Pseudomonas putida PP_5201 (UPF0149 protein PP_5201)

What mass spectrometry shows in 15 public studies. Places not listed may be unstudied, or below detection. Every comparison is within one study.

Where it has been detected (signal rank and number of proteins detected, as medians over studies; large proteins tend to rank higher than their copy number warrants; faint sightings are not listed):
- cultured cells [#700 of 2000 (15 studies, middle half 660 to 870)]

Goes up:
- 50 uM PQQ vs DMSO, start-phase culture, in Pseudomonas putida KT2440 cells: 1.9× (n=4)

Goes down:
- acetate vs glucose as carbon source, in Pseudomonas putida KT2440 wild-type strain cultures: 2.2× (n=3)